## Proteins captured from live human Jurkat cells by the para-amide sulfonyl fluoride kinase probe 5c

Probe 5c is an XO44 analogue in which the electrophile is a para-amide aryl sulfonyl fluoride, designed to reach the catalytic lysine of kinases. Jurkat T cells were treated with the probe or DMSO. Labelled proteins were then clicked to biotin-azide and enriched on NeutrAvidin beads.

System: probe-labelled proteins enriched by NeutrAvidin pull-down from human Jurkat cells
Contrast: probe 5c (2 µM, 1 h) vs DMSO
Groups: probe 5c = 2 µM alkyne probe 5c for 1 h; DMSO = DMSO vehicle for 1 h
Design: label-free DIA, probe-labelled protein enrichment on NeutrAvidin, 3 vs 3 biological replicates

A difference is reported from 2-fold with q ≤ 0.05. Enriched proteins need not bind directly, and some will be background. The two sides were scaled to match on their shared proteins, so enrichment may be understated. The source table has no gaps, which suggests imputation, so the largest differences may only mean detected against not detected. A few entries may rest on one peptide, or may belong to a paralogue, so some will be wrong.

Of 4737 proteins tested, 23 were enriched.

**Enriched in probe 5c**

| Gene | Fold change | Replicates agreeing | q |
| --- | --- | --- | --- |
| CDK11A | 29-fold | 3/3 | 0.002 |
| CDK4 | 21-fold | 3/3 | 0.004 |
| PPP1R21 | 18-fold | 3/3 | 0.01 |
| PTGR2 | 11-fold | 3/3 | 0.002 |
| STK11 | 10-fold | 3/3 | 0.04 |
| ME2 | 10-fold | 3/3 | 0.0008 |
| MAST2 | 10-fold | 3/3 | 0.04 |
| CDK5 | 8.8-fold | 3/3 | 0.0006 |
| CDK1 | 8.5-fold | 3/3 | 0.003 |
| ITK | 7.2-fold | 3/3 | 0.006 |
| CDK2 | 7-fold | 3/3 | 0.003 |
| PANK4 | 6.2-fold | 3/3 | 0.02 |
| TLK1 | 5.6-fold | 3/3 | 0.05 |
| NEK1 | 5.5-fold | 3/3 | 0.04 |
| SEC23IP | 5.2-fold | 3/3 | 0.009 |
| CDK11B | 4.7-fold | 3/3 | 0.004 |
| ABCC1 | 4.7-fold | 3/3 | 0.004 |
| MAP3K4 | 4.7-fold | 3/3 | 0.04 |
| NEK9 | 3.9-fold | 3/3 | 0.02 |
| CDK6 | 3.7-fold | 3/3 | 0.006 |
| SLC7A5 | 3.4-fold | 3/3 | 0.01 |
| SRC | 2.6-fold | 3/3 | 0.04 |
| PRKAA1 | 2.3-fold | 3/3 | 0.05 |

Protein kinases make up most of the list. The leaders are CDK11A and CDK4, followed by STK11, MAST2, further CDKs, TLK1, NEK1, NEK9, MAP3K4, SRC and AMPK alpha-1 (PRKAA1). Non-kinases are few, among them PPP1R21, PTGR2, ME2 and ABCC1.